== Pro-apoptotic WT1 regulator (PAWR) in Equus caballus ==

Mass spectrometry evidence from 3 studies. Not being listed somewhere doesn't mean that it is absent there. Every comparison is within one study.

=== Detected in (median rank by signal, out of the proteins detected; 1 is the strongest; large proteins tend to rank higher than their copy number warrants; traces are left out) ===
* myofibroblasts  #700 of 3200 (1 study)
* superficial digital flexor tendon  #1600 of 4600 (1 study)
* common digital extensor tendon  #1500 of 3800 (1 study)
* deep digital flexor tendon  #1600 of 3900 (1 study)
* right atrium  #3100 of 4800 (1 study)